## Homo sapiens HOMEZ – Homeobox and leucine zipper protein Homez

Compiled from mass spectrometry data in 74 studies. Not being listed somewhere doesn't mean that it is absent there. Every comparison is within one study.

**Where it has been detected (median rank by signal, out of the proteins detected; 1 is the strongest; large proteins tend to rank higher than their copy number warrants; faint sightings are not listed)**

- LP-1 cells [rank 3700 of 8100 (1 study)]
- D283 Med cells [rank 4200 of 9600 (1 study)]
- NT2-D1 cells [rank 3100 of 4800 (1 study)]
- 2-cell embryo [rank 3600 of 6100 (1 study)]
- OPM-2 cells [rank 4300 of 8100 (1 study)]
- hESC-derived organoids [rank 4000 of 7200 (1 study)]
- iPSC-derived midbrain progenitor cells [rank 4000 of 6700 (1 study)]
- iPSC-derived cardiomyocytes [rank 4700 of 8600 (2 studies, 3600 to 5800)]
- NCI-H292 cells [rank 4100 of 6000 (1 study)]
- HEK293T cells [rank 4800 of 8000 (6 studies, 3100 to 6500)]
- K562 cells [rank 4900 of 7600 (4 studies, 4000 to 5300)]
- Jurkat cells [rank 4900 of 7500 (1 study)]
- NCI-H2030 cells [rank 5100 of 7900 (1 study)]
- mesenchymal stem cells [rank 4700 of 6800 (1 study)]
- Huh7 cells [rank 5000 of 7400 (1 study)]
- colon organoids [rank 5100 of 7500 (1 study)]
- A431 cells [rank 5200 of 7900 (1 study)]
- SK-MEL-2 cells [rank 5300 of 8000 (1 study)]
- LPS141 cells [rank 5400 of 8200 (1 study)]
- HEK293 cells [rank 5600 of 8700 (7 studies, 3600 to 7200)]
- NCI-H660 cells [rank 5900 of 9500 (1 study)]
- PSN1 cells [rank 5900 of 8900 (1 study)]
- MCF7 cells [rank 5900 of 8600 (3 studies, 5700 to 5900)]
- MIA PaCa-2 cells [rank 5900 of 8600 (1 study)]
- HCT116 cells [rank 6300 of 9600 (2 studies, 5300 to 7200)]
- iPSC-derived dopaminergic neurons [rank 6000 of 8800 (1 study)]
- prostate cancer cells [rank 6400 of 9600 (1 study)]

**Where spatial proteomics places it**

- nucleus [NCI-H1568 cells, NCI-H1975 cells, NCI-H2009 cells, NCI-H727 cells, HEK293 cells]
- nucleosol [HCC827 cells, MCF7 cells, NCI-H322 cells]

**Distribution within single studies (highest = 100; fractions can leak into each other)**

- esophagus cancer cell lines 100, bone cancer cell lines 79, upper aerodigestive tract cancer cell lines 76, endometrium cancer cell lines 70, down to kidney cancer cell lines 27
- SUM185PE cells 100, HCC1937 cells 72, HCC1599 cells 57, HCC2157 cells 52, down to MDA-MB-231 cells 33
- NALM-16 cells 100, MOLT-14 cells 90, RCH-ACV cells 82, Kasumi-10 cells 76, down to TALL-104 cells 38
- fractions of neural stem cells: nucleus 100, whole 26, cytosol 7

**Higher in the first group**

- cultured human cells | covalent PIN1 inhibitor CL71 vs DMSO | 1.3x (n=2)
- embryoid bodies differentiated from human hi12 iPSCs vs human hi12 induced pluripotent stem cells | embryoid bodies vs iPSCs | 8.7x (n=3)
- human HEK293 cells | MFN2 knockout vs wild type | 1.6x (n=5)
- proliferative early-passage human IMR90 lung fibroblasts | serum starvation (0.01% FBS, 1 day) vs complete medium | 2.5x (n=3)
- H9 human embryonic stem cells differentiating into induced neurons by NGN2 induction | day 1 vs day 0 of neuronal differentiation | 1.5x (n=2)
- H9 human embryonic stem cells differentiating into induced neurons by NGN2 induction | day 2 vs day 0 of neuronal differentiation | 1.7x (n=2)
- H9 human embryonic stem cells differentiating into induced neurons by NGN2 induction | day 4 vs day 0 of neuronal differentiation | 2x (n=2)
- H9 human embryonic stem cells differentiating into induced neurons by NGN2 induction | day 6 vs day 0 of neuronal differentiation | 2x (n=2); this study has 3 more such comparisons
- human iPSC-derived cells carrying doxycycline-inducible NGN2, cultured feeder-free | day 7 of neuronal induction vs undifferentiated iPSCs | 2.3x (n=3)
- human iPSC-derived cells carrying doxycycline-inducible NGN2, cultured feeder-free | day 14 of neuronal induction vs undifferentiated iPSCs | 2.1x (n=3)
- human induced pluripotent stem cells differentiated into keratinocytes in culture | day 17 of differentiation vs day 0 | 1.9x (n=5)
- human KOLF2.1J iPSCs differentiated into neurons in culture | day 3 of neuronal differentiation vs undifferentiated iPSCs | 3.2x (n=5)
- human KOLF2.1J iPSCs differentiated into neurons in culture | day 7 of neuronal differentiation vs undifferentiated iPSCs | 4.2x (n=5)
- human KOLF2.1J iPSCs differentiated into neurons in culture | day 10 of neuronal differentiation vs undifferentiated iPSCs | 2.6x (n=5)
- human KOLF2.1J iPSCs differentiated into neurons in culture | day 14 of neuronal differentiation vs undifferentiated iPSCs | 3x (n=5)
- human KOLF2.1J iPSCs differentiated into neurons in culture | day 21 of neuronal differentiation vs undifferentiated iPSCs | 2.5x (n=5)
- human Ff-I01 iPSCs differentiated into hepatocyte-like cells in 2D culture | day 9 of differentiation vs day 0 iPSCs | 1.6x (n=3)
- human Ff-I01 iPSCs differentiated into hepatocyte-like cells in 2D culture | day 11 of differentiation vs day 0 iPSCs | 1.9x (n=3)
- human Ff-I01 iPSCs differentiated into hepatocyte-like cells in 2D culture | day 13 of differentiation vs day 0 iPSCs | 1.8x (n=3)
- human PaTu-8988T pancreatic cancer cells | 5 uM brequinar (24 h) vs DMSO | 1.4x (n=3)

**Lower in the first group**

- human HEK293T cells | MG132 vs DMSO in cysteine-free medium | 1.9x (n=4)
- human iPSC-derived cardiomyocytes | day 60 vs day 5 of maturation, wild type | quantified only in WT day 5 (n=3)
- human Ff-I01 iPSCs differentiated into hepatocyte-like cells in 2D culture | day 21 of differentiation vs day 0 iPSCs | 1.6x (n=3)
- in vitro differentiated human SGBS adipocytes | 10 µM TBBPA vs DMSO (8 days) | quantified only in DMSO 8 days (n=4)
- in vitro differentiated human SGBS adipocytes | 10 µM TCBPA vs DMSO (8 days) | 2.1x (n=4)
- human SH-SY5Y neuroblastoma cells | differentiated vs undifferentiated, wild type | 3.8x (n=3)
- human SW1222 colorectal cancer cells | acidic pH 6.4 vs pH 7.4, both in hypoxia | 1.5x (n=3)
- fresh frozen synovial sarcoma tumours from patients | metastatic vs primary tumour | 1.6x (n=3)
- human WaGa Merkel cell carcinoma cells | TA shRNA knockdown vs no knockdown, both with doxycycline for 9 days | quantified only in control (n=3)

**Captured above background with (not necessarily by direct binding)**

- BirA fusion streptavidin pull-downs from human CTV-1 cells | PU.1-BirA vs NLS-BirA | 11x (n=3)
- BirA fusion streptavidin pull-downs from human CTV-1 cells | PU.1 ΔQ-BirA vs NLS-BirA | 7x (n=3)
- BioID streptavidin pull-downs of BirA*-GR from human Flp-In T-REx 293 cells vs streptavidin pull-downs of BirA* control from human Flp-In T-REx 293 cells | BirA*-GR pull-down vs BirA* alone, both with dexamethasone | quantified only in GR Dex (n=2)
- streptavidin pull-downs from human HEK293T cells transiently expressing BirA* fusion proteins | BirA*-LSD1 pull-down vs BirA*-NLS | quantified only in LSD1 bait (n=3)
- BioID streptavidin pull-downs from human HEK293T cells | TRMT112-BirA* pull-down vs eGFP-BirA* | quantified only in TRMT112 WT (n=5)
- streptavidin pull-downs of biotinylated proteins from human HEK293T cells expressing miniTurbo fusions | MAFG miniTurbo pull-down (DMSO) vs NLS-miniTurbo control | quantified only in MAFG DMSO (n=2)
- anti-myc pull-downs from human HEK293T cells | EMC1-myc (Bpa variants) pull-down vs empty vector control | 8.9x (n=4)
- anti-AAK1 immunoprecipitates from human hTERT RPE1 cells | anti-AAK1 IP from wild-type vs AAK1 knockout cells | quantified only in wild-type IP (n=4)

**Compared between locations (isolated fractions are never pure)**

- Homo sapiens CD4+ T cells | nucleus vs cytosol, resting cells | 1.9x higher (n=3)
- Homo sapiens HEK293F cells | nuclear fraction vs cytoplasmic fraction | quantified only in nucleus input (n=4)
- human neural stem cells | nucleus vs whole cell input | 3.7x higher (n=4)
- human neural stem cells | nucleus vs cytosol | 12x higher (n=4)

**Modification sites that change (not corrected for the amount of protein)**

- S317 phosphorylation (Q8IX15): human ML-1 cells | 10% serum (10 min) vs untreated | 300x lower (n=4)
- S339 phosphorylation (Q8IX15): human skin-derived mast cells cultured from skin | SCF (8 min) vs untreated | quantified only in SCF 8 min (n=3)
- S339 phosphorylation (Q8IX15): human skin-derived mast cells cultured from skin | SCF (30 min) vs untreated | quantified only in SCF 30 min (n=3)
- S339 phosphorylation (Q8IX15): human skin-derived mast cells cultured from foreskin tissue | SCF (8 min) vs untreated | quantified only in SCF 8 min (n=3)
- S339 phosphorylation (Q8IX15): human skin-derived mast cells cultured from foreskin tissue | SCF (30 min) vs untreated | quantified only in SCF 30 min (n=3)
- S351 phosphorylation (Q8IX15): human BL-2 Burkitt lymphoma cells | 30 min anti-IgM stimulation vs unstimulated, both with DMSO solvent | 1.4x lower (n=2)
- S351 phosphorylation (Q8IX15): human HaCaT cells | 10% serum (10 min) vs untreated | 2.3x lower (n=4)
- T142 phosphorylation (Q8IX15): human MIA PaCa-2 cells | 10% serum (10 min) vs untreated | 26x lower (n=4)
- T451 phosphorylation (Q8IX15): human RPE-1 retinal pigment epithelial cells | DYRK1A(WT)-SFB overexpression vs parental | 1.4x higher (n=4)
- T451 phosphorylation (Q8IX15): human RPE-1 retinal pigment epithelial cells | kinase-dead DYRK1A(K188R)-SFB vs wild-type DYRK1A-SFB overexpression | 1.9x lower (n=4)
- T451 phosphorylation (Q8IX15): differentiated human SGBS adipocytes at day 12 | 2 µM rosiglitazone vs solvent control | quantified only in rosiglitazone (n=4)
- T451 phosphorylation (Q8IX15): human pluripotent stem cells differentiating into cerebral organoids | 4 days vs 0 min of differentiation | 1.5x higher (n=4)
- T451 phosphorylation (Q8IX15): human pluripotent stem cells differentiating into cerebral organoids | 8 days vs 0 min of differentiation | 1.4x higher (n=4)